Danio rerio col1a1a (Chihuahua)

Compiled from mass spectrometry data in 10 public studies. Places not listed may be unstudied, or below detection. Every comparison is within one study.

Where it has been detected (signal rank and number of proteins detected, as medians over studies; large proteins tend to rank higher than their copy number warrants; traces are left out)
• testis	rank 23 of 1100 (1 study)
• larval trunk	rank 160 of 5700 (1 study)
• larva	rank 370 of 3700 (2 studies, 260 to 480)
• PAC2 cells	rank 670 of 6400 (1 study)
• embryo	rank 400 of 1500 (1 study)
• eye	rank 910 of 1700 (2 studies, 62 to 1800)
• atrium	rank 1700 of 5300 (1 study)
• ventricle	rank 2200 of 5000 (1 study)

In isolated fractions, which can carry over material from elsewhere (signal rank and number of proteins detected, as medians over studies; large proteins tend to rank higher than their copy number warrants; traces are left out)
• heart ventricle, half-decellularized extracellular matrix	rank 93 of 370 (1 study)

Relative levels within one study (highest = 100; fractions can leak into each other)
• fractions of heart ventricle: decellularized extracellular matrix 100, half-decellularized extracellular matrix 83

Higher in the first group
• day 14 (stationary phase) vs day 8 (exponential phase) — zebrafish PAC2 embryonic cell line cultured cells — 3.3× (n=4)
• day 28 (late stationary phase) vs day 4 (early exponential phase) — zebrafish PAC2 embryonic cell line cultured cells — 4.7× (n=3)
• day 18 (early stationary phase) vs day 7 (mid-exponential phase) — zebrafish PAC2 embryonic cell line cultured cells — 2.4× (n=3)

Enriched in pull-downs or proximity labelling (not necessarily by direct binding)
• fully decellularized vs native whole ventricles — ventricles of adult zebrafish hearts — quantified only in fully decellularized (n=3)
• half-decellularized vs native whole ventricles — ventricles of adult zebrafish hearts — quantified only in half decellularized (n=3)